## Mus musculus Tnnt3, Troponin T, fast skeletal muscle

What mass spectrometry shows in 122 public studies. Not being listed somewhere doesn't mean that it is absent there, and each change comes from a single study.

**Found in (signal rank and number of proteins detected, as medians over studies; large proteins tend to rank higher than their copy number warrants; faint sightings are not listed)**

muscle-tendon junction  no. 9 of 3400 (1 study)
plantaris muscle  no. 4 of 300 (1 study)
muscle  no. 22 of 3500 (3 studies, 22 to 34)
diaphragm  no. 31 of 6100 (1 study)
gastrocnemius muscle  no. 20 of 2300 (8 studies, middle half 16 to 27)
skeletal muscle  no. 26 of 3000 (18 studies, middle half 14 to 110)
quadriceps muscle  no. 28 of 3100 (3 studies, 16 to 39)
tibialis anterior muscle  no. 24 of 1900 (4 studies, 14 to 34)
triceps brachii muscle  no. 27 of 2000 (1 study)
soleus muscle  no. 34 of 2700 (9 studies, middle half 30 to 41)
skeletal muscle fibers  no. 30 of 1700 (2 studies, 11 to 50)
large intestine  no. 71 of 7300 (1 study)
stomach  no. 130 of 7100 (1 study)
pelvis  no. 130 of 6100 (1 study)
extensor digitorum longus muscle  no. 130 of 3400 (2 studies, 19 to 250)
back skin  no. 150 of 3600 (1 study)
rectus femoris muscle  no. 130 of 2700 (1 study)
forearm bone  no. 230 of 6400 (1 study)
forepaw  no. 250 of 3500 (1 study)
brown adipose tissue  no. 360 of 4300 (11 studies, middle half 300 to 1100)
bone marrow  no. 390 of 4400 (4 studies, 140 to 1100)
neuroblastoma tumor  no. 600 of 8200 (2 studies, 540 to 660)
peritoneal exudate cells  no. 520 of 4700 (1 study)
lineage-negative bone marrow cells  no. 600 of 4000 (1 study)
subcutaneous white adipose tissue  no. 740 of 6100 (3 studies, 590 to 1400)
skin  no. 480 of 2600 (3 studies, 150 to 1200)
flexor digitorum brevis muscle  no. 440 of 1700 (1 study)
C2C12 myotubes  no. 680 of 3700 (4 studies, 240 to 1500)
gonadal adipose tissue  no. 920 of 6400 (1 study)
prostate  no. 720 of 3100 (2 studies, 380 to 1100)
tendon  no. 710 of 3000 (2 studies, 20 to 1400)
femur  no. 1200 of 6200 (1 study)
blood plasma  no. 820 of 2400 (1 study)
colon  no. 1200 of 4800 (3 studies, 220 to 3400)
lung  no. 1500 of 5000 (7 studies, 200 to 4400)
muscle stem cells  no. 1700 of 5900 (2 studies)
AML cells  no. 1700 of 5600 (1 study)
subcutaneous adipose tissue  no. 1900 of 6200 (2 studies, 200 to 3500)
cochlea  no. 930 of 1500 (1 study)
sciatic nerve  no. 2000 of 6700 (4 studies, 210 to 3000)
bone marrow neutrophils  no. 1400 of 3400 (1 study)
primary myoblasts  no. 1800 of 5000 (2 studies, 1200 to 2500)
colon (Mus musculus with Citrobacter rodentium)  no. 1900 of 4700 (1 study)
paw skin  no. 2400 of 6900 (2 studies, 180 to 4600)
urine  no. 1300 of 2000 (1 study)
mammary xenograft tumor (Homo sapiens with Mus musculus)  no. 3100 of 8100 (1 study)
peritoneal mast cells  no. 2600 of 4700 (1 study)
visceral adipose tissue  no. 3200 of 6400 (2 studies, 1200 to 5200)
dorsal root ganglion  no. 3900 of 7600 (2 studies, 1300 to 6600)
retina  no. 5200 of 7700 (1 study)

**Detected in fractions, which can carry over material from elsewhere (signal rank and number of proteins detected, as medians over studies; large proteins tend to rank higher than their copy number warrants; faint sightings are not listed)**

skeletal muscle, insoluble fraction  no. 11 of 1800 (1 study)
skeletal muscle, myofibrillar fraction  no. 21 of 1100 (1 study)
skeletal muscle, soluble fraction  no. 60 of 3100 (1 study)
triceps brachii muscle, myofibrillar fraction  no. 27 of 460 (1 study)
triceps brachii muscle, soluble fraction  no. 57 of 720 (1 study)
lung, nuclear extract  no. 200 of 7400 (1 study)
sciatic nerve, myelin  no. 91 of 1000 (1 study)
gastrocnemius muscle, soluble fraction  no. 210 of 4300 (1 study)
tail tendon, soluble fraction  no. 200 of 2600 (1 study)
blood serum, depleted of abundant proteins  no. 170 of 1700 (2 studies, 120 to 210)
tail tendon, high salt/SDS extract  no. 180 of 1100 (1 study)
C2C12 myotubes, culture medium  no. 240 of 1200 (1 study)
blood plasma, extracellular vesicles  no. 320 of 1500 (1 study)
blood serum, VLDL  no. 270 of 960 (1 study)
brown adipose tissue, mitochondria  no. 600 of 4300 (1 study)
skeletal muscle, mitochondria  no. 300 of 1000 (1 study)

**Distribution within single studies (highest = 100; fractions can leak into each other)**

skeletal muscle 100, lung 21, heart 19, telencephalon 17, down to spleen 14
skeletal muscle 100, muscle-tendon junction 84, tendon 34
kidney 100, skeletal muscle 32, stomach 32, large intestine 29, down to bone marrow 2
paw skin 100, sciatic nerve 63, dorsal spinal cord 1, dorsal root ganglion 1

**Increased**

Zbed6 knockout vs wild type — C2C12 mouse myoblast cells — 11×
ERK inhibitor (24 h) vs DMSO — primary myoblasts isolated from mouse gastrocnemius muscle and expanded in culture — 9.7× (n=3)

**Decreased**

T-cadherin siRNA vs control siRNA — C2C12 mouse myotubes — 1.8× (n=4)
sorafenib vs DMSO — C2C12 mouse myotubes — 2.2× (n=3)
COX10 knockout vs wild type — gastrocnemius muscle of adult male mice — 2.6× (n=3)
homozygous R349P desmin knock-in vs wild type, type I fibers — laser-microdissected type I fibers of soleus and tibialis anterior muscle from mice — 1.7× (n=3)

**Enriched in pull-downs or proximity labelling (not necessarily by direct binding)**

Biotin-pd7SK pull-down vs scrambled Biotin-scr control — streptavidin pull-downs with biotinylated RNA oligonucleotides from lysate of mouse NSC-34 cells — quantified only in 7SK pull-down (n=3)

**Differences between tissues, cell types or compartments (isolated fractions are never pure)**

heart vs skeletal muscle — Mus musculus — 5.2× lower (n=4)
kidney vs liver, ZT10 — Mus musculus nuclear extract — quantified only in Liver ZT10 (n=3)
lung vs liver, ZT7 — Mus musculus nuclear extract — quantified only in Lung ZT7 (n=3)
lung vs liver, ZT10 — Mus musculus nuclear extract — 3× higher (n=3)
fast-twitch vs slow-twitch fibres, wild type — single skeletal muscle fibres from mice — 39× higher (n=4)
tendon vs central muscle — soleus muscle of mice, dissected into parts — 2.7× lower (n=4)
tendon vs muscle-tendon junction — soleus muscle of mice, dissected into parts — 2.3× lower (n=4)

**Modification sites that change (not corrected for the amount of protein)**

S162 phosphorylation (Q9QZ47): compound 258 (30 min) vs vehicle (30 min) — muscle bundles of mice — 1.8× higher (n=5)